## Small ribosomal subunit protein uS7 (rpsG) in Akkermansia muciniphila

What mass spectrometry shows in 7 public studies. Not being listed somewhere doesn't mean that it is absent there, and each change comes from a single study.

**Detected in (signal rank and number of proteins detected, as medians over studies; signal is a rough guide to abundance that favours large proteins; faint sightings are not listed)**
  cultured cells	#69 of 1400 (5 studies, 53 to 220)
  feces (Mus musculus with Bacteroides caecimuris with Akkermansia muciniphila)	#760 of 3900 (1 study)

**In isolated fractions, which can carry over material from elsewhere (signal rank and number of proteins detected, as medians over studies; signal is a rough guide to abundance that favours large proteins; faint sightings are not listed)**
  cultured cells, extracellular vesicles	#51 of 1400 (2 studies, 17 to 85)
  cultured cells, EV-free supernatant	#170 of 1000 (1 study)

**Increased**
  feces of gnotobiotic mice colonized with Bacteroides caecimuris; added Akkermansia muciniphila vs Bacteroides caecimuris alone, in control mice: quantified only in wild type, +Akkermansia (n=6)
  feces of gnotobiotic mice colonized with Bacteroides caecimuris; added Akkermansia muciniphila vs Bacteroides caecimuris alone, in Hsp60-deleted mice: quantified only in Hsp60 deletion, +Akkermansia (n=6)